== akap8l (A kinase (PRKA) anchor protein 8-like), Danio rerio ==

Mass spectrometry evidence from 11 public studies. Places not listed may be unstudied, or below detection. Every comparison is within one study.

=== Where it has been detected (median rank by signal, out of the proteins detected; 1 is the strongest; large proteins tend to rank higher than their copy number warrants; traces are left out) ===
- larva  no. 190 of 1300 (1 study)
- PAC2 cells  no. 1100 of 6400 (1 study)
- testis  no. 500 of 1100 (1 study)
- endothelial cells  no. 680 of 2000 (1 study)
- embryo  no. 630 of 1500 (3 studies, 260 to 2000)
- liver  no. 1600 of 5200 (1 study)
- larval trunk  no. 2200 of 5700 (1 study)
- eye  no. 1600 of 2700 (1 study)
- atrium  no. 2800 of 5300 (1 study)
- ventricle  no. 3300 of 5000 (1 study)